# Macaca fascicularis EIF4H, Eukaryotic translation initiation factor 4H [I7GB85]

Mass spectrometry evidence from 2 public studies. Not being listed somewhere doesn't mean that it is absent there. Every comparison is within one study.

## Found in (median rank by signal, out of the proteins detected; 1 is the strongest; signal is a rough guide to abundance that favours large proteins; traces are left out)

• cerebral cortex  #1000 of 5300 (1 study)
• spinal cord  #1600 of 5200 (1 study)

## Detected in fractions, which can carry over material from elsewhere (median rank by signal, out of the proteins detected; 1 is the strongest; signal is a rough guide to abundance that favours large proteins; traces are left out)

• cerebral cortex, synaptosomes  #380 of 7900 (1 study)